Title: 2,4-dienoyl-CoA reductase (fadH), Pseudomonas putida

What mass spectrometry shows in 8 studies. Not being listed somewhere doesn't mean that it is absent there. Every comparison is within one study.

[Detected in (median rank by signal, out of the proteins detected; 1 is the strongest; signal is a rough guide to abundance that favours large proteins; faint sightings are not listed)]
- cultured cells  rank 1100 of 2100 (7 studies, 140 to 1800)

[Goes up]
- gacA deletion vs parent strain [engineered Pseudomonas putida KT2440 strain 2162 cells]: 1.6x (n=4)
- p-coumarate added to D-alanine and L-malate vs D-alanine and L-malate alone [engineered Pseudomonas putida KT2440 strain grown in M9 minimal medium]: 3.2x (n=3)
- isoprenol vs no isoprenol [Pseudomonas putida KT2440 strain HGL0640 cultured in M9 glucose medium]: 3.2x (n=3)
- CRISPRi PP_0368+PP_0751+PP_4189 vs control strain [Pseudomonas putida KT2440 CRISPRi strains engineered for isoprenol production]: 2.7x (n=3)
- CRISPRi PP_0368+PP_0812+PP_0814 vs control strain [Pseudomonas putida KT2440 CRISPRi strains engineered for isoprenol production]: 2.8x (n=3)
- CRISPRi PP_0368+PP_0812+PP_0815+PP_2136 vs control strain [Pseudomonas putida KT2440 CRISPRi strains engineered for isoprenol production]: 8.6x (n=3)
- CRISPRi PP_0751+PP_2136 vs control strain [Pseudomonas putida KT2440 CRISPRi strains engineered for isoprenol production]: 8.2x (n=3); this study has 2 more such comparisons